**CE 22:1**

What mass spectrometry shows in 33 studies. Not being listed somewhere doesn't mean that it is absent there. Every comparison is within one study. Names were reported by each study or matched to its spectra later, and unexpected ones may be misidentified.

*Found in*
  blood plasma (Homo sapiens) | 5 studies
  liver (Mus musculus) | 4 studies
  blood plasma (Mus musculus) | 3 studies
  ear skin (Mus musculus) | 2 studies
  feces (Mus musculus) | 2 studies
  CML10C2 cells (Canis lupus familiaris) | 1 study
  CML6M cells (Canis lupus familiaris) | 1 study
  CMT12 cells (Canis lupus familiaris) | 1 study
  CMT27 cells (Canis lupus familiaris) | 1 study
  CTAC cells (Canis lupus familiaris) | 1 study
  OSA8 cells (Canis lupus familiaris) | 1 study
  Yamane cells (Canis lupus familiaris) | 1 study
  Huh7 cells (Homo sapiens) | 1 study
  Huh-7 Lok cells (Homo sapiens) | 1 study
  prostate (Homo sapiens) | 1 study
  BE(2) cells (Homo sapiens) | 1 study
  CHLA-15 cells (Homo sapiens) | 1 study
  blood serum (Homo sapiens) | 1 study
  HEK293T cells (Homo sapiens) | 1 study
  A375 cells (Homo sapiens) | 1 study
  umbilical cord blood plasma (Homo sapiens) | 1 study
  T-47D cells (Homo sapiens) | 1 study
  A549 cells (Homo sapiens) | 1 study
  MIA PaCa-2 cells (Homo sapiens) | 1 study
  HT-1080 cells (Homo sapiens) | 1 study
  adrenal gland (Mus musculus) | 1 study
  brown adipose tissue (Mus musculus) | 1 study
  skeletal muscle (Mus musculus) | 1 study
  testis (Mus musculus) | 1 study
  heart (Mus musculus) | 1 study
  cecum (Mus musculus) | 1 study
  cecum (Mus musculus with Bacteroides thetaiotaomicron) | 1 study
  bone marrow-derived macrophages (Mus musculus) | 1 study
  liver tumor (Mus musculus) | 1 study
  heart ventricle (Mus musculus) | 1 study
  white adipose tissue (Myotis lucifugus) | 1 study
  distal colon (Rattus norvegicus) | 1 study

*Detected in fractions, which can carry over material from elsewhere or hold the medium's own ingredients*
  SH-SY5Y cells, endolysosomes (Homo sapiens) | 1 study
  kidney cortex, mitochondria (Rattus norvegicus) | 1 study

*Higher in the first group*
  NRF2 Neh4,5 mutant vs luciferase construct, both with doxycycline [human A549 lung cancer cells with doxycycline-inducible NRF2 shRNA and rescue construct]: 1.5-fold (n=4)
  acetylated LDL preload vs untreated [bone marrow-derived macrophages from male C57BL/6J mice]: 270-fold (n=4)
  TLR3 ligand (48 h) vs untreated [bone marrow-derived macrophages from male C57BL/6J mice]: 38-fold (n=4)
  TLR4 ligand (48 h) vs untreated [bone marrow-derived macrophages from male C57BL/6J mice]: 34-fold (n=4)
  TLR3 ligand (24 h) vs untreated [bone marrow-derived macrophages differentiated in culture from C57BL/6J mice]: quantified only in TLR3 24 h (n=4)
  TLR4 ligand (24 h) vs untreated [bone marrow-derived macrophages differentiated in culture from C57BL/6J mice]: quantified only in TLR4 24 h (n=4)
  TLR3 ligand (48 h) vs untreated [bone marrow-derived macrophages differentiated in culture from C57BL/6J mice]: 41-fold (n=4)
  TLR4 ligand (48 h) vs untreated [bone marrow-derived macrophages differentiated in culture from C57BL/6J mice]: 12-fold (n=4)
  TLR7 ligand (48 h) vs untreated [bone marrow-derived macrophages differentiated in culture from C57BL/6J mice]: 2.3-fold (n=4)
  TLR3 ligand (48 h) vs untreated [bone marrow-derived macrophages from C57BL/6J mice]: 65-fold (n=4)
  TLR4 ligand (48 h) vs untreated [bone marrow-derived macrophages from C57BL/6J mice]: 12-fold (n=4)
  TLR7 ligand (48 h) vs untreated [bone marrow-derived macrophages from C57BL/6J mice]: 6.9-fold (n=4)
  TLR9 ligand (48 h) vs untreated [bone marrow-derived macrophages from C57BL/6J mice]: 2.2-fold (n=4)
  TLR4 ligand (48 h) vs untreated, in MyD88 knockout [bone marrow-derived macrophages from C57BL/6J mice]: 2.2-fold (n=4)
  interferon-gamma vs untreated [bone marrow-derived macrophages from C57BL/6J mice, wild-type]: quantified only in IFN-gamma (n=4)
  TLR4 ligand vs untreated [bone marrow-derived macrophages from C57BL/6J mice, wild-type]: quantified only in TLR4 (n=4)
  TLR3 ligand vs untreated, in IFNAR knockout cells [bone marrow-derived macrophages from C57BL/6J mice, IFNAR knockout]: 1.7-fold (n=4)
  TLR4 ligand plus interferon-gamma vs untreated, in IFNAR knockout cells [bone marrow-derived macrophages from C57BL/6J mice, IFNAR knockout]: 2.8-fold (n=4)
  palbociclib (200 nM, 7 days) vs DMSO [human MCF-7 breast cancer cells]: 4.1-fold (n=4)
  giredestrant plus palbociclib (7 days) vs DMSO [human MCF-7 breast cancer cells]: 10-fold (n=4)
  high cholesterol/high fat diet vs normal diet, both wild type [thioglycollate-elicited peritoneal macrophages of male mice]: 16-fold (n=9)
  high cholesterol/high fat diet vs normal diet, both Ldlr knockout [thioglycollate-elicited peritoneal macrophages of male mice]: 3.5-fold (n=9)
  Ldlr knockout vs wild type, both on normal diet [thioglycollate-elicited peritoneal macrophages of male mice]: 5.7-fold (n=9)
  prostate cancer vs adjacent benign tissue [prostate tissue from prostate cancer patients]: 4-fold (n=48)
  palbociclib (200 nM, 7 days) vs DMSO [human T-47D breast cancer cells]: 2.3-fold (n=4)

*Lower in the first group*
  streptozotocin-induced diabetes (16 weeks) vs non-diabetic vehicle [blood plasma of adult male FVB/NJ mice]: 6.9-fold (n=6)
  TLR2 ligand (48 h) vs untreated [bone marrow-derived macrophages from male C57BL/6J mice]: quantified only in untreated (n=4)
  TLR9 ligand (48 h) vs untreated [bone marrow-derived macrophages from male C57BL/6J mice]: quantified only in untreated (n=4)
  TLR2 ligand (48 h) vs untreated [bone marrow-derived macrophages from C57BL/6J mice]: quantified only in WT untreated (n=4)
  TLR4 ligand vs untreated, in IFNAR knockout cells [bone marrow-derived macrophages from C57BL/6J mice, IFNAR knockout]: quantified only in untreated (n=4)
  fish oil vs no fish oil, with tumor [distal colon of rats]: 4.6-fold (n=3)
  tumor vs no tumor, without fish oil [distal colon of rats]: 38-fold (n=3)
  Spade vs wild type at 10 weeks [ear skin of mice at 10 weeks of age]: 2.7-fold (n=3)
  giredestrant (1 nM, 7 days) vs DMSO [human T-47D breast cancer cells]: 3.2-fold (n=4)